Title: Tryptophan synthase beta chain-like PALP domain-containing protein (CELE_F01D4.8) in Caenorhabditis elegans

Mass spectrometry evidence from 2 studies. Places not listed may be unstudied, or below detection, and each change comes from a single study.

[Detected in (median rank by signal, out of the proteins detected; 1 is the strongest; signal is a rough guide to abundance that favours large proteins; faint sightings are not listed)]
* dauer larva  #1500 of 3100 (1 study)

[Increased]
* UV-B (60 mJ/cm2, 6 h) vs mock treatment, in whole L1 larvae of Caenorhabditis elegans lin-52(n771) mutants: 1.6-fold (n=5)

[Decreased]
* L3 larvae (exiting dauer) vs dauer larvae, in whole daf-2(e1370) mutant Caenorhabditis elegans larvae: quantified only in dauer (n=3)